# Drosophila melanogaster Nuclear protein MDM1 (Dmel\CG17816)

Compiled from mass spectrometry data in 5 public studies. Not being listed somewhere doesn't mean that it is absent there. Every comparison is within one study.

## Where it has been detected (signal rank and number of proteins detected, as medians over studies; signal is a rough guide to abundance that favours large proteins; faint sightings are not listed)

  head | #660 of 5300 (3 studies, 440 to 700)

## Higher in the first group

  Lsp2 knockdown vs control [Drosophila melanogaster prepupae]: 1.8x (n=6)

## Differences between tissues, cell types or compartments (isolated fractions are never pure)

  jump muscle vs flight muscle [Drosophila melanogaster]: 1.9x higher (n=2)